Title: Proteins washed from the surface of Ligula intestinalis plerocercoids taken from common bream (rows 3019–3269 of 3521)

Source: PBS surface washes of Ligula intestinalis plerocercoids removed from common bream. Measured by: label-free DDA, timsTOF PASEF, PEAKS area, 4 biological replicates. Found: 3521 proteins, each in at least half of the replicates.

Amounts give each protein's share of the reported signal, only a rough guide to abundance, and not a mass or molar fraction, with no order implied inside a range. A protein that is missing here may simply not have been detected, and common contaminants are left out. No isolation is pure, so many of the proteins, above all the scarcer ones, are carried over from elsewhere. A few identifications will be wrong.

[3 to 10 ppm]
gene_name,protein_id,protein,organism
A0A0F6MV68,A0A0F6MV68,Gamma-soluble NSF attachment protein,Spirometra erinaceieuropaei
A0A183TJR6,A0A183TJR6,Gamma-soluble NSF attachment protein,Schistocephalus solidus
A0A5K3ETK0,A0A5K3ETK0,Small monomeric GTPase,Mesocestoides corti
A0A5K3EV81,A0A5K3EV81,Ribosomal RNA-processing protein 8,Mesocestoides corti
A0A5K3F045,A0A5K3F045,Protein transport protein SEC23,Mesocestoides corti
A0A5K3F355,A0A5K3F355,Protein kinase domain-containing protein,Mesocestoides corti
A0A5K3FBR3,A0A5K3FBR3,CYTOSOL_AP domain-containing protein,Mesocestoides corti
A0A5K3FMB7,A0A5K3FMB7,Phospholipid-transporting ATPase,Mesocestoides corti
A0A5K3FPH0,A0A5K3FPH0,Phospholipid-transporting ATPase,Mesocestoides corti
A0A915F0A9,A0A915F0A9,UBC core domain-containing protein,Echinococcus canadensis
AT2A3,A0A0X3NWW4,Calcium-transporting ATPase,Schistocephalus solidus
C7SPG6,C7SPG6,Beta-actin,Squalius carolitertii
CATL,A0A0X3PSP8,Cathepsin L,Schistocephalus solidus
COPZ1,A0A0X3P8C4,Coatomer subunit zeta,Schistocephalus solidus
DILT_LOCUS10888,A0A3P7LTP7,Uncharacterized protein,Dibothriocephalus latus
DILT_LOCUS10946,A0A3P7LDU9,MOFRL-associated domain-containing protein,Dibothriocephalus latus
DILT_LOCUS11984,A0A3P7LYM4,ethanolamine-phosphate cytidylyltransferase,Dibothriocephalus latus
DILT_LOCUS12676,A0A3P7LIX0,PCI domain-containing protein,Dibothriocephalus latus
DILT_LOCUS12695,A0A3P7LJ67,PNK FHA domain-containing protein,Dibothriocephalus latus
DILT_LOCUS12797,A0A3P7PFY3,Dynein heavy chain ATP-binding dynein motor region domain-containing protein,Dibothriocephalus latus
DILT_LOCUS13998,A0A3P7MIA6,Methionyl/Valyl/Leucyl/Isoleucyl-tRNA synthetase anticodon-binding domain-containing protein,Dibothriocephalus latus
DILT_LOCUS14374,A0A3P7MKH4,CN hydrolase domain-containing protein,Dibothriocephalus latus
DILT_LOCUS14396,A0A3P7MLS8,Serine/threonine-protein phosphatase,Dibothriocephalus latus
DILT_LOCUS14929,A0A3P7MC03,Sec23/Sec24 helical domain-containing protein,Dibothriocephalus latus
DILT_LOCUS15222,A0A3P7N1L4,Protein kinase domain-containing protein,Dibothriocephalus latus
DILT_LOCUS15591,A0A3P7MV48,EIF3F/CSN6-like C-terminal domain-containing protein,Dibothriocephalus latus
DILT_LOCUS16256,A0A3P7NG23,Calponin-homology (CH) domain-containing protein,Dibothriocephalus latus
DILT_LOCUS16547,A0A3P7MXM0,Tubulin beta chain,Dibothriocephalus latus
DILT_LOCUS173,A0A3P6QEH8,Vinculin,Dibothriocephalus latus
DILT_LOCUS17518,A0A3P7NX28,Protein kinase domain-containing protein,Dibothriocephalus latus
DILT_LOCUS17848,A0A3P7R8J8,Uncharacterized protein,Dibothriocephalus latus
DILT_LOCUS18050,A0A3P7R9Y5,Uncharacterized protein,Dibothriocephalus latus
DILT_LOCUS18493,A0A3P7NYE6,Glutamyl/glutaminyl-tRNA synthetase class Ib catalytic domain-containing protein,Dibothriocephalus latus
DILT_LOCUS18533,A0A3P7NLN7,Protein kinase domain-containing protein,Dibothriocephalus latus
DILT_LOCUS18558,A0A3P7P8D6,Arf-GAP domain-containing protein,Dibothriocephalus latus
DILT_LOCUS2275,A0A3P6S4S9,Ig-like domain-containing protein,Dibothriocephalus latus
DILT_LOCUS2771,A0A3P6SL38,Dynein light chain,Dibothriocephalus latus
DILT_LOCUS3913,A0A3P6V3E8,Translation initiation factor beta propellor-like domain-containing protein,Dibothriocephalus latus
DILT_LOCUS4336,A0A3P6U0A0,Laminin EGF-like domain-containing protein,Dibothriocephalus latus
DILT_LOCUS4425,A0A3P6U1F7,CRIB domain-containing protein,Dibothriocephalus latus
DILT_LOCUS4594,A0A3P7LDV0,Coatomer subunit zeta,Dibothriocephalus latus
DILT_LOCUS488,A0A3P6QSN5,Fibronectin type-III domain-containing protein,Dibothriocephalus latus
DILT_LOCUS4971,A0A3P7L6U3,Vesicle-fusing ATPase,Dibothriocephalus latus
DILT_LOCUS5011,A0A3P7L6Z6,Death domain-containing protein,Dibothriocephalus latus
DILT_LOCUS6211,A0A3P7LA72,Ubiquitin-like domain-containing protein,Dibothriocephalus latus
DILT_LOCUS6546,A0A3P7KZU0,Uncharacterized protein,Dibothriocephalus latus
DILT_LOCUS6786,A0A3P7L0H2,NADH:ubiquinone oxidoreductase intermediate-associated protein 30 domain-containing protein,Dibothriocephalus latus
DILT_LOCUS7094,A0A3P7LKD2,PCI domain-containing protein,Dibothriocephalus latus
DILT_LOCUS7287,A0A3P7P0P9,P-type Ca(2+) transporter,Dibothriocephalus latus
DILT_LOCUS7376,A0A3P7L2J6,Ig-like domain-containing protein,Dibothriocephalus latus
DILT_LOCUS7658,A0A3P7LIU5,Ig-like domain-containing protein,Dibothriocephalus latus
DILT_LOCUS7677,A0A3P7P1N8,Uncharacterized protein,Dibothriocephalus latus
DILT_LOCUS782,A0A3P6PWZ7,Fibronectin type-III domain-containing protein,Dibothriocephalus latus
DILT_LOCUS8452,A0A3P7M2S2,Nicotinamide phosphoribosyltransferase,Dibothriocephalus latus
DILT_LOCUS9280,A0A3P7NXN4,Importin subunit alpha,Dibothriocephalus latus
DILT_LOCUS9337,A0A3P7P5Z7,Glycoside hydrolase family 65 central catalytic domain-containing protein,Dibothriocephalus latus
EgrG_000172600,A0A068WNK0,Phospholipid-transporting ATPase,Echinococcus granulosus
EgrG_000491900,A0A068WHL8,Phenylalanine--tRNA ligase beta subunit,Echinococcus granulosus
EgrG_000891000,A0A068W9Z7,Mitogen-activated protein kinase,Echinococcus granulosus
EGR_00595,W6USQ6,mitogen-activated protein kinase,Echinococcus granulosus
EGR_01230,W6UZW7,Phenylalanine--tRNA ligase beta subunit,Echinococcus granulosus
EGR_01591,U6IWG9,Small ribosomal subunit protein uS15,Echinococcus granulosus
EGR_02061,U6J334,Integrin-linked protein kinase,Echinococcus granulosus
EGR_05261,W6UEU2,Spectrin alpha chain,Echinococcus granulosus
EGR_06083,U6J881,Ubiquitin conjugating enzyme E2 G1,Echinococcus granulosus
EGR_06615,W6UCR6,Ras-related protein Rab-27A,Echinococcus granulosus
EGR_07033,W6U9R4,Putative global transcription activator SNF2L1,Echinococcus granulosus
EGR_10165,W6U370,Phospholipid-transporting ATPase,Echinococcus granulosus
EIF3I,A0A0X3PU91,Serine-threonine kinase receptor-associated protein,Schistocephalus solidus
EmuJ_000151600,A0A087VZH0,Spectrin alpha actinin,Echinococcus multilocularis
EmuJ_000172600,A0A087VZV6,Phospholipid-transporting ATPase,Echinococcus multilocularis
EmuJ_000244500,A0A087W1W1,Ubiquitin conjugating enzyme E2 G1,Echinococcus multilocularis
EmuJ_000491900,A0A068Y3E8,Phenylalanine--tRNA ligase beta subunit,Echinococcus multilocularis
EmuJ_000521000,U6HKQ3,Heat shock protein 70,Echinococcus multilocularis
EmuJ_000856900,A0A068YCH8,Small ribosomal subunit protein uS15,Echinococcus multilocularis
EmuJ_000891000,A0A068YGB8,Mitogen-activated protein kinase,Echinococcus multilocularis
EmuJ_000905600,A0A068YGP7,Fructose-bisphosphate aldolase,Echinococcus multilocularis
EmuJ_000954100,A0A068YEV4,Integrin linked protein kinase,Echinococcus multilocularis
FBPA,Q9GP32,Fructose-bisphosphate aldolase,Echinococcus multilocularis
HDID_LOCUS1332,A0A0R3SAF6,Ribosomal RNA-processing protein 8,Hymenolepis diminuta
HDID_LOCUS2168,A0A0R3SC89,Small ribosomal subunit protein uS15,Hymenolepis diminuta
HDID_LOCUS3131,A0A0R3SEE6,Nudc_N domain-containing protein,Hymenolepis diminuta
HDID_LOCUS4246,A0A0R3SH36,"Propionyl-CoA carboxylase beta chain, mitochondrial",Hymenolepis diminuta
HDID_LOCUS8492,A0A0R3ST17,S-adenosylmethionine synthase,Hymenolepis diminuta
HDID_LOCUS8636,A0A158QFC3,Peroxidase,Hymenolepis diminuta
HDID_LOCUS905,A0A0R3S9H6,HATPase_c domain-containing protein,Hymenolepis diminuta
HNAJ_LOCUS301,A0A0R3T0G1,Pyruvate dehydrogenase E1 component subunit alpha,Rodentolepis nana
HNAJ_LOCUS3307,A0A0R3T8C0,Nuclear migration protein nudC,Rodentolepis nana
HNAJ_LOCUS4001,A0A0R3TAB4,Heat shock protein 70,Rodentolepis nana
HNAJ_LOCUS8223,A0A0R3TLT7,Small ribosomal subunit protein uS15,Rodentolepis nana
HNAJ_LOCUS9581,A0A158QIL1,"Propionyl-CoA carboxylase beta chain, mitochondrial",Rodentolepis nana
IMA3,A0A0V0JA48,Importin subunit alpha,Schistocephalus solidus
IMB1,A0A0X3P4Z6,Importin subunit beta-1,Schistocephalus solidus
MCOS_LOCUS154,A0A0R3U1C5,Phosphoglycerate kinase,Mesocestoides corti
MCOS_LOCUS3132,A0A0R3U8D3,Small ribosomal subunit protein uS15,Mesocestoides corti
MCOS_LOCUS6803,A0A0R3UHI4,Small monomeric GTPase,Mesocestoides corti
MCOS_LOCUS6947,A0A3P6H326,Ribosomal RNA-processing protein 8,Mesocestoides corti
MCOS_LOCUS7474,A0A0R3UJ20,Protein transport protein SEC23,Mesocestoides corti
MCOS_LOCUS8091,A0A0R3UKH1,Protein kinase domain-containing protein,Mesocestoides corti
MCOS_LOCUS8161,A0A0R3UKM8,Non-specific serine/threonine protein kinase,Mesocestoides corti
MCOS_LOCUS8519,A0A0R3ULG5,Cytosol aminopeptidase domain-containing protein,Mesocestoides corti
MCOS_LOCUS9645,A0A158QWA4,Phospholipid-transporting ATPase,Mesocestoides corti
METAP2,A0AAN9GR51,Methionine aminopeptidase 2,Phoxinus phoxinus
NAGK,A0A0X3PDI1,N-acetyl-D-glucosamine kinase,Schistocephalus solidus
PCY2,A0A0X3PS91,ethanolamine-phosphate cytidylyltransferase,Schistocephalus solidus
PDIA1,A0A0V0J8S2,Protein disulfide-isomerase,Schistocephalus solidus
PFK,M1X5D3,Phosphofructokinase,Rutilus rutilus
PLOD1,A0A0X3NNY1,"Procollagen-lysine,2-oxoglutarate 5-dioxygenase 1",Schistocephalus solidus
PPP5,A0A0X3PE57,protein-serine/threonine phosphatase,Schistocephalus solidus
PS11A,A0A0X3P4M1,26S proteasome non-ATPase regulatory subunit 11A,Schistocephalus solidus
Q6IV29,Q6IV29,Transgelin,Echinococcus granulosus
Q9IAI2,Q9IAI2,Beta-actin,Rhynchocypris oxycephalus
R3I93_000616,A0AAN9DM98,Fibrinogen C-terminal domain-containing protein,Phoxinus phoxinus
R3I93_000760,A0AAN9DML0,AP complex subunit sigma,Phoxinus phoxinus
R3I93_000800,A0AAN9DU39,Ubiquitin thioesterase,Phoxinus phoxinus
R3I93_001961,A0AAN9DKS8,Septin-type G domain-containing protein,Phoxinus phoxinus
R3I93_002026,A0AAN9HGU3,Glycogen [starch] synthase,Phoxinus phoxinus
R3I93_002087,A0AAN9DM10,Anion exchange protein,Phoxinus phoxinus
R3I93_002229,A0AAN9DLF8,Cyclic nucleotide-binding domain-containing protein,Phoxinus phoxinus
R3I93_002328,A0AAN9HGW1,Hepatocyte growth factor-regulated tyrosine kinase substrate,Phoxinus phoxinus
R3I93_002394,A0AAN9DJL8,Small ubiquitin-related modifier,Phoxinus phoxinus
R3I93_002501,A0AAN9DM47,P-type domain-containing protein,Phoxinus phoxinus
R3I93_002583,A0AAN9DDI2,PLA2c domain-containing protein,Phoxinus phoxinus
R3I93_002696,A0AAN9DEE7,FERM domain-containing protein,Phoxinus phoxinus
R3I93_003304,A0AAN9HHT1,alcohol dehydrogenase (NADP(+)),Phoxinus phoxinus
R3I93_003517,A0AAN9DI45,Ras-related protein Rab-14,Phoxinus phoxinus
R3I93_003938,A0AAN9HFW6,Uncharacterized protein,Phoxinus phoxinus
R3I93_004806,A0AAN9HEQ4,RRM domain-containing protein,Phoxinus phoxinus
R3I93_005537,A0AAN9DD02,Septin,Phoxinus phoxinus
R3I93_005783,A0AAN9DBJ2,Actin-related protein 2,Phoxinus phoxinus
R3I93_005870,A0AAN9D7P9,Eukaryotic translation initiation factor 5B,Phoxinus phoxinus
R3I93_006109,A0AAN9DAP3,"Propionyl-CoA carboxylase alpha chain, mitochondrial",Phoxinus phoxinus
R3I93_006234,A0AAN9HBB1,Dihydropteridine reductase,Phoxinus phoxinus
R3I93_006569,A0AAN9HBY7,Tripeptidyl-peptidase 2,Phoxinus phoxinus
R3I93_006913,A0AAN9D7E8,Phosphoglucomutase 1,Phoxinus phoxinus
R3I93_007406,A0AAN9D8Z4,TLDc domain-containing protein,Phoxinus phoxinus
R3I93_007413,A0AAN9D686,ELAV-like protein,Phoxinus phoxinus
R3I93_007605,A0AAN9H8G1,Glypican-1,Phoxinus phoxinus
R3I93_007683,A0AAN9DBJ5,Protein-glutamine gamma-glutamyltransferase K,Phoxinus phoxinus
R3I93_008037,A0AAN9HB96,Ras-related protein Rab-11A,Phoxinus phoxinus
R3I93_008089,A0AAN9D5P6,Switching B cell complex subunit SWAP70b,Phoxinus phoxinus
R3I93_008556,A0AAN9D729,SH3 domain-containing protein,Phoxinus phoxinus
R3I93_010081,A0AAN9CZA8,Prohibitin,Phoxinus phoxinus
R3I93_010390,A0AAN9H734,Uncharacterized protein,Phoxinus phoxinus
R3I93_011189,A0AAN9CY31,Synaptosomal-associated protein,Phoxinus phoxinus
R3I93_011693,A0AAN9H3I4,Eukaryotic translation initiation factor 5,Phoxinus phoxinus
R3I93_012043,A0AAN9CV58,Epoxide hydrolase,Phoxinus phoxinus
R3I93_012098,A0AAN9H4Z8,Coiled-coil domain-containing protein 25,Phoxinus phoxinus
R3I93_012215,A0AAN9CVJ5,enoyl-CoA hydratase,Phoxinus phoxinus
R3I93_012581,A0AAN9CXC5,Glia maturation factor beta,Phoxinus phoxinus
R3I93_013054,A0AAN9CVA5,Eukaryotic translation initiation factor 5,Phoxinus phoxinus
R3I93_013211,A0AAN9H1W4,PX domain-containing protein,Phoxinus phoxinus
R3I93_013586,A0AAN9CQL1,Calcium load-activated calcium channel,Phoxinus phoxinus
R3I93_014352,A0AAN9CP89,Formin-binding protein 1,Phoxinus phoxinus
R3I93_014616,A0AAN9CTI3,Grass carp reovirus (GCRV)-induced gene 2p,Phoxinus phoxinus
R3I93_015410,A0AAN9CLE8,Tyrosine-protein kinase,Phoxinus phoxinus
R3I93_015442,A0AAN9CLJ1,Enoyl reductase (ER) domain-containing protein,Phoxinus phoxinus
R3I93_015829,A0AAN9CM13,MICOS complex subunit MIC60,Phoxinus phoxinus
R3I93_015994,A0AAN9CLH2,Peflin,Phoxinus phoxinus
R3I93_016814,A0AAN9GWS2,Calreticulin,Phoxinus phoxinus
R3I93_016826,A0AAN9CJM8,Myeloid-derived growth factor,Phoxinus phoxinus
R3I93_017199,A0AAN9GXY4,Dual specificity mitogen-activated protein kinase kinase 2,Phoxinus phoxinus
R3I93_017257,A0AAN9GYQ3,Sushi domain-containing protein,Phoxinus phoxinus
R3I93_017260,A0AAN9GXE8,Sushi domain-containing protein,Phoxinus phoxinus
R3I93_017610,A0AAN9CEA6,NIF3-like protein 1,Phoxinus phoxinus
R3I93_017766,A0AAN9CHW6,Serine/threonine-protein phosphatase,Phoxinus phoxinus
R3I93_017782,A0AAN9GYE9,ATP-citrate synthase,Phoxinus phoxinus
R3I93_017783,A0AAN9CFG5,alanine transaminase,Phoxinus phoxinus
R3I93_017902,A0AAN9GW37,PHD finger-like domain-containing protein 5A,Phoxinus phoxinus
R3I93_018199,A0AAN9CHP9,Unc-13 homolog D,Phoxinus phoxinus
R3I93_018385,A0AAN9CBU6,RRM domain-containing protein,Phoxinus phoxinus
R3I93_018976,A0AAN9GWS8,Low molecular weight phosphotyrosine protein phosphatase,Phoxinus phoxinus
R3I93_019098,A0AAN9GXY8,SCP2 domain-containing protein,Phoxinus phoxinus
R3I93_019206,A0AAN9GX22,C-type lectin domain-containing protein,Phoxinus phoxinus
R3I93_019628,A0AAN9CE52,Glycogen [starch] synthase,Phoxinus phoxinus
R3I93_020173,A0AAN9C9D5,Inter-alpha-trypsin inhibitor heavy chain H3-like,Phoxinus phoxinus
R3I93_020231,A0AAN9GTE3,VWFA domain-containing protein,Phoxinus phoxinus
R3I93_020286,A0AAN9CBH0,Dynein light chain Tctex-type 3,Phoxinus phoxinus
R3I93_020379,A0AAN9CC18,NADH-cytochrome b5 reductase,Phoxinus phoxinus
R3I93_020410,A0AAN9C9Z0,Calcium-transporting ATPase,Phoxinus phoxinus
R3I93_020428,A0AAN9GVL0,non-specific serine/threonine protein kinase,Phoxinus phoxinus
R3I93_020686,A0AAN9CFY3,Uncharacterized protein,Phoxinus phoxinus
R3I93_020747,A0AAN9CBL4,RRM domain-containing protein,Phoxinus phoxinus
R3I93_020873,A0AAN9GS94,Synaptobrevin homolog YKT6,Phoxinus phoxinus
R3I93_021298,A0AAN9C9K0,Procollagen C-endopeptidase enhancer,Phoxinus phoxinus
R3I93_021766,A0AAN9GS87,Microtubule-associated protein RP/EB family member 2,Phoxinus phoxinus
R3I93_021985,A0AAN9GRP1,Transgelin,Phoxinus phoxinus
R3I93_022115,A0AAN9C841,Importin N-terminal domain-containing protein,Phoxinus phoxinus
R3I93_022336,A0AAN9C4W7,Restin-like protein,Phoxinus phoxinus
R3I93_022396,A0AAN9C3T7,Tropomyosin alpha-1 chain,Phoxinus phoxinus
R3I93_022596,A0AAN9GQR7,Protein VAC14 homolog,Phoxinus phoxinus
R3I93_022664,A0AAN9CAF2,Phosphatidylcholine-sterol acyltransferase,Phoxinus phoxinus
R3I93_022691,A0AAN9C585,Septin,Phoxinus phoxinus
R3I93_022868,A0AAN9CAX4,L-lactate dehydrogenase,Phoxinus phoxinus
R3I93_023044,A0AAN9C6L6,Hypoxanthine phosphoribosyltransferase,Phoxinus phoxinus
RAP1B,A0A0X3QGU5,Ras-related protein Rap-1b,Schistocephalus solidus
SNAG,A0A0X3PK07,Gamma-soluble NSF attachment protein,Schistocephalus solidus
SSLN_LOCUS10076,A0A183T0S8,P-type Ca(2+) transporter,Schistocephalus solidus
SSLN_LOCUS11285,A0A183T487,Importin subunit alpha,Schistocephalus solidus
SSLN_LOCUS11719,A0A183T5H1,Tubulin_C domain-containing protein,Schistocephalus solidus
SSLN_LOCUS12323,A0A183T783,V-type proton ATPase subunit D,Schistocephalus solidus
SSLN_LOCUS1258,A0A183SAL0,N-acetyl-D-glucosamine kinase,Schistocephalus solidus
SSLN_LOCUS14088,A0A183TC90,Serine/threonine-protein phosphatase,Schistocephalus solidus
SSLN_LOCUS15612,A0A183TGL4,Protein FAM91A1,Schistocephalus solidus
SSLN_LOCUS16714,A0A3P7CYW8,Gamma-soluble NSF attachment protein,Schistocephalus solidus
SSLN_LOCUS2577,A0A183SEC9,Protein phosphatase 1 regulatory subunit 22,Schistocephalus solidus
SSLN_LOCUS2775,A0A183SEX7,Alanine--tRNA ligase,Schistocephalus solidus
SSLN_LOCUS3199,A0A183SG51,BACK domain-containing protein,Schistocephalus solidus
SSLN_LOCUS4916,A0A183SL18,Dynactin domain-containing protein,Schistocephalus solidus
SSLN_LOCUS5182,A0A183SLT4,UDENN domain-containing protein,Schistocephalus solidus
SSLN_LOCUS5419,A0A183SMH1,"Procollagen-lysine,2-oxoglutarate 5-dioxygenase 1",Schistocephalus solidus
SSLN_LOCUS5496,A0A183SMP8,AAA_12 domain-containing protein,Schistocephalus solidus
SSLN_LOCUS6052,A0A183SPA4,Eukaryotic translation initiation factor 3 subunit I,Schistocephalus solidus
SSLN_LOCUS6688,A0A183SR40,Ribosomal RNA-processing protein 8,Schistocephalus solidus
SSLN_LOCUS7497,A0A183STE9,CAP-Gly domain-containing protein,Schistocephalus solidus
SSLN_LOCUS9431,A0A183SYY3,Ras family protein,Schistocephalus solidus
SSLN_LOCUS9574,A0A183SZC6,Protein kinase domain-containing protein,Schistocephalus solidus
SYAC,A0A0X3PNS3,Alanine--tRNA ligase,Schistocephalus solidus
TASK_LOCUS1421,A0A0R3VVK4,Mitogen-activated protein kinase,Taenia asiatica
TASK_LOCUS306,A0A0R3VSX9,"Propionyl-CoA carboxylase beta chain, mitochondrial",Taenia asiatica
TASK_LOCUS4619,A0A0R3W3T9,AP-2 complex subunit alpha,Taenia asiatica
TASK_LOCUS4725,A0A0R3W420,Lysine--tRNA ligase,Taenia asiatica
TASK_LOCUS6219,A0A0R3W7G4,Proliferating cell nuclear antigen,Taenia asiatica
TASK_LOCUS6736,A0A0R3W8N4,T-complex protein 1 subunit beta,Taenia asiatica
TASK_LOCUS7178,A0A158R9F8,Phospholipid-transporting ATPase,Taenia asiatica
TASK_LOCUS7429,A0A0R3WA80,Phenylalanine--tRNA ligase beta subunit,Taenia asiatica
TBCB,A0A0X3PNT8,Tubulin-specific chaperone B,Schistocephalus solidus
TR127393,A0A0X3Q3V2,Desmoplakin SH3 domain-containing protein,Schistocephalus solidus
TR129473,A0A0X3P724,Annexin,Schistocephalus solidus
TR140283,A0A0X3QBY4,ethanolamine-phosphate cytidylyltransferase,Schistocephalus solidus
TR147372,A0A0X3PH85,BAR domain-containing protein,Schistocephalus solidus
TR148922,A0A0X3P009,Class II aldolase/adducin N-terminal domain-containing protein,Schistocephalus solidus
TR153418,A0A0X3NZE7,Protein kinase C,Schistocephalus solidus
TR156516,A0A0X3PPW5,Ankyrin repeat domain-containing protein,Schistocephalus solidus
TR160147,A0A0X3P7T0,BTB domain-containing protein,Schistocephalus solidus
TR160245,A0A0X3P949,Ig-like domain-containing protein,Schistocephalus solidus
TR167596,A0A0V0J4Z1,Protein kinase domain-containing protein,Schistocephalus solidus
TR17614,A0A0V0J5P3,Protein FAM98A,Schistocephalus solidus
TTAC_LOCUS1196,A0A0R3WKF7,RNA-splicing ligase RtcB homolog,Hydatigena taeniaeformis
TTAC_LOCUS523,A0A0R3WIS6,Mitogen-activated protein kinase,Hydatigena taeniaeformis
TTAC_LOCUS7132,A0A0R3X1P3,UBIQUITIN_CONJUGAT_2 domain-containing protein,Hydatigena taeniaeformis
TTAC_LOCUS7499,A0A0R3X2J6,Small ribosomal subunit protein uS15,Hydatigena taeniaeformis
TTAC_LOCUS866,A0A158RDK9,Phenylalanine--tRNA ligase beta subunit,Hydatigena taeniaeformis
TTAC_LOCUS881,A0A0R3WJM3,Ribosomal RNA-processing protein 8,Hydatigena taeniaeformis
TTAC_LOCUS9814,A0A0R3X8F4,"Propionyl-CoA carboxylase beta chain, mitochondrial",Hydatigena taeniaeformis
VATD,A0A0X3PB22,V-type proton ATPase subunit D,Schistocephalus solidus
WMSIL1_LOCUS10306,A0A564YYS8,Protein kinase domain-containing protein,Hymenolepis diminuta
WMSIL1_LOCUS13544,A0A564ZAU4,Uncharacterized protein,Hymenolepis diminuta
WMSIL1_LOCUS1906,A0A564Y2B4,Histidine kinase/HSP90-like ATPase domain-containing protein,Hymenolepis diminuta
WMSIL1_LOCUS5139,A0A564YDN0,Nuclear migration protein nudC,Hymenolepis diminuta
WMSIL1_LOCUS9912,A0A564YVL7,"Propionyl-CoA carboxylase beta chain, mitochondrial",Hymenolepis diminuta